## Mus musculus Efcab14 – EF-hand calcium-binding domain-containing protein 14 [Q8BGQ6]

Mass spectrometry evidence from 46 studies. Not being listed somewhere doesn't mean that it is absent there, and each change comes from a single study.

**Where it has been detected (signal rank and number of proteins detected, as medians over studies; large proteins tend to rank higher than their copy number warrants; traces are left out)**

- small intestine; #1400 of 6900 (1 study)
- cerebrospinal fluid; #800 of 2100 (4 studies, 710 to 1800)
- full-grown oocytes; #1500 of 4200 (1 study)
- primary neurons; #3400 of 9200 (1 study)
- mini-oocytes; #2800 of 6000 (1 study)
- C2C12 cells; #3100 of 7200 (1 study)
- oocytes; #2300 of 3600 (2 studies)
- MIN6 cells; #3600 of 8300 (1 study)
- colon epithelial cells; #3300 of 6800 (3 studies, 3300 to 4300)
- pancreatic islets; #3800 of 8400 (3 studies, 3400 to 4200)
- late 1-cell embryo; #3000 of 5200 (2 studies, 2900 to 3100)
- Hepa 1-6 cells; #3700 of 7800 (1 study)
- colon epithelium (Mus musculus with Citrobacter rodentium); #3400 of 6300 (1 study)
- spinal cord stem cell cultures; #3800 of 7700 (1 study)
- late 2-cell embryo; #3100 of 5200 (2 studies)
- Neuro-2a cells; #3700 of 7200 (2 studies, 3200 to 4300)
- MII oocytes; #3200 of 5200 (2 studies, 3100 to 3300)
- hippocampus; #4100 of 6400 (2 studies, 3600 to 4500)
- embryonic fibroblasts; #4800 of 8800 (3 studies, 3500 to 5600)
- astrocytes; #4200 of 6400 (2 studies, 3600 to 4700)
- mast cells; #4300 of 6600 (1 study)
- large intestine; #4500 of 7300 (1 study)
- hepatoma cells; #5000 of 8600 (1 study)
- cortical neurons; #5000 of 8600 (1 study)
- NIH-3T3 cells; #4600 of 6800 (1 study)
- lung fibroblasts; #4700 of 7100 (1 study)
- cortex; #4700 of 6700 (1 study)
- testis; #5600 of 8400 (1 study)

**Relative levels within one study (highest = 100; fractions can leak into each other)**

- fractions of 4T1 cells: motile vesicles 100, 2800 g pellet 49, blebbisomes 22, large extracellular vesicles 16, down to small extracellular vesicles 8

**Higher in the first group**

- wild-type Citrobacter rodentium infection vs uninfected — intestinal epithelial cells isolated from the colon of mice — 1.4× (n=2)
- IL-4 vs untreated — cultured primary mouse mast cells — 1.7× (n=4)
- IgE and IL-4 vs untreated — cultured primary mouse mast cells — 2.2× (n=4)
- postnatal day 5 vs day 2 — oocytes isolated from mouse ovaries — 3× (n=6)

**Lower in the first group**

- trametinib plus nintedanib (3 days) vs untreated — secreted proteins in concentrated culture supernatant of mouse 9091 pancreatic cancer cells — quantified only in 9091 control (n=3)
- trametinib plus nintedanib (7 days) vs untreated — secreted proteins in concentrated culture supernatant of mouse 9091 pancreatic cancer cells — 5.4× (n=3)
- Myc knockout vs control — splenic follicular B cells from mice, sorted and activated in culture with anti-IgM and IL-4 for 24 h — 1.7× (n=3)
- medium from Atg7 knockout adipocytes vs medium from wild type adipocytes, both on high-fat diet — medium conditioned for 24 h by gonadal white adipose tissue adipocytes from high-fat-diet-fed mice — 1.9× (n=4)
- 450 mOsm/l medium vs 350 mOsm/l control, both at 37 °C — quiescent primary lung fibroblasts from mice, grown to confluence in culture — 1.3× (n=2)
- LPS (100 ng/ml, 24 h) vs untrained — macrophages differentiated in culture from mouse Hoxb8 progenitors with M-CSF — 1.6× (n=4)
- IgE and IL-33 vs untreated — cultured primary mouse mast cells — 1.6× (n=4)
- 4F mini-oocytes (day 21) vs in vivo fully grown oocytes — oocyte-like cells (mini-oocytes) induced in culture from mouse embryonic stem cells vs fully grown oocytes collected from ovaries of mice — 2.8× (n=3)
- 8F mini-oocytes (day 21) vs in vivo fully grown oocytes — oocyte-like cells (mini-oocytes) induced in culture from mouse embryonic stem cells vs fully grown oocytes collected from ovaries of mice — 3.3× (n=3)
- round spermatids vs late diplotene spermatocytes — sorted male germ cells from mouse testis — 1.6× (n=3)

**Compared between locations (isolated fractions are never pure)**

- MoVes vs small EVs — extracellular vesicles from mouse 4T1 breast cancer cells — 13× higher (n=3)
- MoVes vs large EVs — extracellular vesicles from mouse 4T1 breast cancer cells — 5.4× higher (n=3)

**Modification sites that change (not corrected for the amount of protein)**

- S240 O-GalNAc glycosylation (Q8BGQ6): Galnt3 knockout vs wild type — submandibular gland of six-month-old male mice — 1.7× higher (n=2)
- S397 O-GalNAc glycosylation (Q8BGQ6): Galnt3 knockout vs wild type — submandibular gland of six-month-old male mice — 1.5× lower (n=2)
- T393 O-GalNAc glycosylation (Q8BGQ6): Galnt3 knockout vs wild type — submandibular gland of six-month-old female mice — 1.6× lower (n=2)
- T393 O-GalNAc glycosylation (Q8BGQ6): Galnt3 knockout vs wild type — submandibular gland of six-month-old male mice — 1.3× lower (n=2)